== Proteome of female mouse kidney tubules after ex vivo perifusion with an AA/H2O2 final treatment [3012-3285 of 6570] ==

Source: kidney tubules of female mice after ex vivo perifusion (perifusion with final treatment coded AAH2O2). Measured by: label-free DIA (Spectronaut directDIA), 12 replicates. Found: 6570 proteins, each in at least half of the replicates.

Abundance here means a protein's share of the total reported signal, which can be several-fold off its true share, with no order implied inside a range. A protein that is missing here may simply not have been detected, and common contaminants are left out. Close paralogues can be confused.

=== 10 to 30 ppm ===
Aak1 (AP2-associated protein kinase 1); Abcf1 (ATP-binding cassette sub-family F member 1); Abhd12 (Lysophosphatidylserine lipase ABHD12); Abhd4 ((Lyso)-N-acylphosphatidylethanolamine lipase); Acnat1 (Acyl-coenzyme A amino acid N-acyltransferase 1); Acsm3 (Acyl-coenzyme A synthetase ACSM3, mitochondrial); Acta1 (Actin, alpha skeletal muscle); Adprs (ADP-ribosylhydrolase ARH3); Afmid (Kynurenine formamidase); Agap3 (Arf-GAP with GTPase, ANK repeat and PH domain-containing protein 3); Agl (Glycogen debranching enzyme); Aldoc (Fructose-bisphosphate aldolase C); Amdhd2 (N-acetylglucosamine-6-phosphate deacetylase); Amfr (E3 ubiquitin-protein ligase AMFR); Ankfy1 (Rabankyrin-5); Ano10 (Anoctamin-10); Antkmt (Adenine nucleotide translocase lysine N-methyltransferase).
Ap3s2 (AP-3 complex subunit sigma-2); Aph1a (Gamma-secretase subunit APH-1A); Arhgdib (Rho GDP-dissociation inhibitor 2); Asb9 (Ankyrin repeat and SOCS box protein 9); Atg16l1 (Autophagy-related protein 16-1); Atl1 (Atlastin-1); Atp11a (Phospholipid-transporting ATPase IH); Bccip (BRCA2 and CDKN1A-interacting protein); Bles03 (UPF0696 protein C11orf68 homolog); Bspry (B box and SPRY domain-containing protein); Carmil1 (F-actin-uncapping protein LRRC16A); Casp6 (Caspase-6); Cbll1 (E3 ubiquitin-protein ligase Hakai); Ccdc124 (Coiled-coil domain-containing protein 124); Ccdc22 (Coiled-coil domain-containing protein 22); Ccdc6 (Coiled-coil domain-containing protein 6); Cdk18 (Cyclin-dependent kinase 18).
Cers6 (Ceramide synthase 6); Cfb (Complement factor B); Cgn (Cingulin); Cherp (Calcium homeostasis endoplasmic reticulum protein); Chid1 (Chitinase domain-containing protein 1); Chmp1b1 (Charged multivesicular body protein 1B1); Chmp7 (Charged multivesicular body protein 7); Chst7 (Carbohydrate sulfotransferase 7); Ciapin1 (Anamorsin); Ckap5 (Cytoskeleton-associated protein 5); Clip2 (CAP-Gly domain-containing linker protein 2); Clu (Clusterin); Commd2 (COMM domain-containing protein 2); Commd5 (COMM domain-containing protein 5); Cpm (Carboxypeptidase M); Creb1 (Cyclic AMP-responsive element-binding protein 1); Creld1 (Protein disulfide isomerase Creld1).
Csk (Tyrosine-protein kinase CSK); Csnk1d (Casein kinase I isoform delta); Csnk1g2 (Casein kinase I isoform gamma-2); Cstf3 (Cleavage stimulation factor subunit 3); Ctps1 (CTP synthase 1); Cyfip1 (Cytoplasmic FMR1-interacting protein 1); Cyp2s1 (Cytochrome P450 2S1); Cyp4f16 (Cytochrome P450 CYP4F16); D2hgdh (D-2-hydroxyglutarate dehydrogenase, mitochondrial); Dazap1 (DAZ-associated protein 1); Ddah2 (Putative hydrolase DDAH2); Ddx3y (ATP-dependent RNA helicase DDX3Y); Deptor (DEP domain-containing mTOR-interacting protein); Dhdds (Dehydrodolichyl diphosphate synthase complex subunit Dhdds); Dhx30 (ATP-dependent RNA helicase DHX30); Diaph1 (Protein diaphanous homolog 1); Dnajc2 (DnaJ homolog subfamily C member 2).
Dnajc28 (DnaJ homolog subfamily C member 28); Dnase2 (Deoxyribonuclease-2-alpha); Dysf (Dysferlin); Edc4 (Enhancer of mRNA-decapping protein 4); Eea1 (Early endosome antigen 1); Eef1e1 (Eukaryotic translation elongation factor 1 epsilon-1); Eif2b2 (Translation initiation factor eIF2B subunit beta); Enpp2 (Autotaxin); Entpd1 (Ectonucleoside triphosphate diphosphohydrolase 1); Epn1 (Epsin-1); Erbin (Erbin); Ergic2 (Endoplasmic reticulum-Golgi intermediate compartment protein 2); Espn (Espin); Esyt2 (Extended synaptotagmin-2); Etnk1 (Ethanolamine kinase 1); Exoc6b (Exocyst complex component 6B); Fam3a (Protein FAM3A).
Fam98c (Family with sequence similarity 98, member C); Fdps (Farnesyl pyrophosphate synthase); Fis1 (Mitochondrial fission 1 protein); Fkbp9 (Peptidyl-prolyl cis-trans isomerase FKBP9); Fmc1 (Protein FMC1 homolog); Fmo5 (Flavin-containing monooxygenase 5); FRRS1 (Ferric-chelate reductase 1); G6pc1 (Glucose-6-phosphatase catalytic subunit 1); Gale (UDP-glucose 4-epimerase); Gapvd1 (GTPase-activating protein and VPS9 domain-containing protein 1); Gda (Guanine deaminase); Gga2 (ADP-ribosylation factor-binding protein GGA2); Glb1l2 (Beta-galactosidase-1-like protein 2); Glrx5 (Glutaredoxin-related protein 5, mitochondrial); Glyr1 (Cytokine-like nuclear factor N-PAC); Golga4 (Golgin subfamily A member 4); Golga5 (Golgin subfamily A member 5).
Golm2 (Protein GOLM2); Gosr2 (Golgi SNAP receptor complex member 2); Gpaa1 (GPI-anchor transamidase component GPAA1); Gpkow (G-patch domain and KOW motifs-containing protein); Grb7 (Growth factor receptor-bound protein 7); Gtpbp4 (GTP-binding protein 4); Gys1 (Glycogen [starch] synthase, muscle); Hddc2 (5'-deoxynucleotidase HDDC2); Heatr5b (HEAT repeat-containing protein 5B); Hectd3 (E3 ubiquitin-protein ligase HECTD3); Heph (Hephaestin); Hexa (Beta-hexosaminidase subunit alpha); Hmgn5 (High mobility group nucleosome-binding domain-containing protein 5); Hpf1 (Histone PARylation factor 1); Icam1 (Intercellular adhesion molecule 1); Inpp5a (Inositol polyphosphate-5-phosphatase A); Inpp5b (Type II inositol 1,4,5-trisphosphate 5-phosphatase).
Isca2 (Iron-sulfur cluster assembly 2 homolog, mitochondrial); Itga8 (Integrin alpha-8); Itgb6 (Integrin beta-6); Jam3 (Junctional adhesion molecule C); Jtb (Protein JTB); Khdrbs3 (KH domain-containing, RNA-binding, signal transduction-associated protein 3); Kidins220 (Kinase D-interacting substrate 220); Kif12 (Kinesin-like protein KIF12); L3hypdh (Trans-L-3-hydroxyproline dehydratase); Lgmn (Legumain); Lnpep (Leucyl-cystinyl aminopeptidase); Lrrc19 (Leucine-rich repeat-containing protein 19); Lrrc9 (Leucine-rich repeat-containing protein 9); Lsg1 (Large subunit GTPase 1 homolog); Lypla2 (Acyl-protein thioesterase 2); Lyrm7 (Complex III assembly factor LYRM7); Lzts3 (Leucine zipper putative tumor suppressor 3).
Macroh2a2 (Core histone macro-H2A.2); Man2a1 (Alpha-mannosidase 2); Mars2 (Methionine--tRNA ligase, mitochondrial); Mdn1 (Midasin); Mertk (Tyrosine-protein kinase Mer); Metap1 (Methionine aminopeptidase 1); Mgat2 (Alpha-1,6-mannosyl-glycoprotein 2-beta-N-acetylglucosaminyltransferase); Mindy2 (Ubiquitin carboxyl-terminal hydrolase MINDY-2); Mlf2 (Myeloid leukemia factor 2); Mob1a (MOB kinase activator 1A); Mob2 (MOB kinase activator 2); Mob4 (MOB-like protein phocein); Mrpl14 (Large ribosomal subunit protein uL14m); Mrpl23 (Large ribosomal subunit protein uL23m); Mrto4 (mRNA turnover protein 4 homolog); Mtatp8 (ATP synthase F(0) complex subunit 8); Myef2 (Myelin expression factor 2).
Myo1e (Unconventional myosin-Ie); Myo1f (Unconventional myosin-If); Nadsyn1 (Glutamine-dependent NAD(+) synthetase); Nck1 (SH2/SH3 adapter protein Nck1); Nfia (Nuclear factor 1 A-type); Nmnat1 (Nicotinamide/nicotinic acid mononucleotide adenylyltransferase 1); Nphs1 (Nephrin); Nploc4 (Nuclear protein localization protein 4 homolog); Nudt21 (Cleavage and polyadenylation specificity factor subunit 5); Numb (Protein numb homolog); Nup35 (Nucleoporin NUP35); Nup62 (Nuclear pore glycoprotein p62); Nup85 (Nuclear pore complex protein Nup85); Ogt (UDP-N-acetylglucosamine--peptide N-acetylglucosaminyltransferase 110 kDa subunit); Osbp (Oxysterol-binding protein 1); Oxld1 (Oxidoreductase-like domain-containing protein 1); P10404 (MLV-related proviral Env polyprotein).
Paip1 (Polyadenylate-binding protein-interacting protein 1); Pdlim2 (PDZ and LIM domain protein 2); Pex39 (Peroxisomal biogenesis factor 39); Pfdn1 (Prefoldin subunit 1); Pgm3 (Phosphoacetylglucosamine mutase); Pip4k2a (Phosphatidylinositol 5-phosphate 4-kinase type-2 alpha); Pitpna (Phosphatidylinositol transfer protein alpha isoform); Pkn2 (Serine/threonine-protein kinase N2); Pkp2 (Plakophilin-2); Plekhf1 (Pleckstrin homology domain-containing family F member 1); Pml (Protein PML); Polg2 (DNA polymerase subunit gamma-2); Polr2b (DNA-directed RNA polymerase II subunit RPB2); Polr2c (DNA-directed RNA polymerase II subunit RPB3); Ppp2r5a (Serine/threonine-protein phosphatase 2A 56 kDa regulatory subunit alpha isoform); Ppp3cb (Serine/threonine-protein phosphatase 2B catalytic subunit beta isoform); Pqbp1 (Polyglutamine-binding protein 1).
Prep (Prolyl endopeptidase); Prkag2 (5'-AMP-activated protein kinase subunit gamma-2); Prkca (Protein kinase C alpha type); Prkra (Interferon-inducible double-stranded RNA-dependent protein kinase activator A); Prmt1 (Protein arginine N-methyltransferase 1); Prune1 (Exopolyphosphatase PRUNE1); Psip1 (PC4 and SFRS1-interacting protein); Psmc5 (26S proteasome regulatory subunit 8); Pspc1 (Paraspeckle component 1); Ptma (Prothymosin alpha); Ptpn23 (Tyrosine-protein phosphatase non-receptor type 23); Ptprf (Receptor-type tyrosine-protein phosphatase F); Pus1 (Pseudouridylate synthase 1 homolog); Q5EBG8 (Uncharacterized protein C1orf50 homolog); Rab4a (Ras-related protein Rab-4A); Rab4b (Ras-related protein Rab-4B); Rab8b (Ras-related protein Rab-8B).
Rabggtb (Geranylgeranyl transferase type-2 subunit beta); Rai14 (Ankycorbin); Reep6 (Receptor expression-enhancing protein 6); Rfk (Riboflavin kinase); Rgn (Regucalcin); Rnps1 (RNA-binding protein with serine-rich domain 1); Sap18 (Histone deacetylase complex subunit SAP18); Sart1 (U4/U6.U5 tri-snRNP-associated protein 1); Scarb2 (Lysosome membrane protein 2); Sec23ip (SEC23-interacting protein); Septin4 (Septin-4); Serinc1 (Serine incorporator 1); Sh3bgrl2 (SH3 domain-binding glutamic acid-rich-like protein 2); Sh3glb1 (Endophilin-B1); Sh3tc1 (SH3 domain and tetratricopeptide repeats 1); Sik3 (Serine/threonine-protein kinase SIK3); Slc10a2 (Ileal sodium/bile acid cotransporter).
Slc16a4 (Monocarboxylate transporter 5); Slc1a5 (Neutral amino acid transporter B(0)); Slc22a23 (Solute carrier family 22 member 23); Slc25a19 (Mitochondrial thiamine pyrophosphate carrier); Slc25a34 (Solute carrier family 25 member 34); Slc29a1 (Equilibrative nucleoside transporter 1); Slc2a1 (Solute carrier family 2, facilitated glucose transporter member 1); Slc5a9 (Sodium/glucose cotransporter 4); Snrnp40 (U5 small nuclear ribonucleoprotein 40 kDa protein); Sorbs1 (Sorbin and SH3 domain-containing protein 1); Spart (Spartin); Spp2 (Secreted phosphoprotein 24); Stam2 (Signal transducing adapter molecule 2); Stat3 (Signal transducer and activator of transcription 3); Tacc1 (Transforming acidic coiled-coil-containing protein 1); Tbc1d1 (TBC1 domain family member 1); Tbc1d12 (TBC1 domain family member 12).
Tbc1d9b (TBC1 domain family member 9B); Tdrp (Testis development-related protein); Tfip11 (Tuftelin-interacting protein 11); Thop1 (Thimet oligopeptidase); Thtpa (Thiamine-triphosphatase); Tmem175 (Endosomal/lysosomal proton channel TMEM175); Tmem9 (Proton-transporting V-type ATPase complex assembly regulator TMEM9); Tmppe (Transmembrane protein with metallophosphoesterase domain); Tnks1bp1 (182 kDa tankyrase-1-binding protein); Tollip (Toll-interacting protein); Tor1b (Torsin-1B); Tram1 (Translocating chain-associated membrane protein 1); Trappc12 (Trafficking protein particle complex subunit 12); Uap1 (UDP-N-acetylhexosamine pyrophosphorylase); Ufc1 (Ubiquitin-fold modifier-conjugating enzyme 1); Ufl1 (E3 UFM1-protein ligase 1); Uqcc6 (Ubiquinol-cytochrome c reductase complex assembly factor 6).
Usp19 (Ubiquitin carboxyl-terminal hydrolase 19); Vamp3 (Vesicle-associated membrane protein 3); Vamp7 (Vesicle-associated membrane protein 7); Vat1 (Synaptic vesicle membrane protein VAT-1 homolog); Vps16 (Vacuolar protein sorting-associated protein 16 homolog); Vps18 (Vacuolar protein sorting-associated protein 18 homolog); Vps26b (Vacuolar protein sorting-associated protein 26B); Vps28 (Vacuolar protein sorting-associated protein 28 homolog); Vps4a (Vacuolar protein sorting-associated protein 4A); Washc5 (WASH complex subunit 5); Wdfy1 (WD repeat and FYVE domain-containing protein 1); Wdr37 (WD repeat-containing protein 37); Wdr82 (WD repeat-containing protein 82); Wls (Protein wntless homolog); Xrn2 (5'-3' exoribonuclease 2); Yipf6 (Protein YIPF6); Ythdf3 (YTH domain-containing family protein 3).
Zdhhc5 (Palmitoyltransferase ZDHHC5); Zfpl1 (Zinc finger protein-like 1).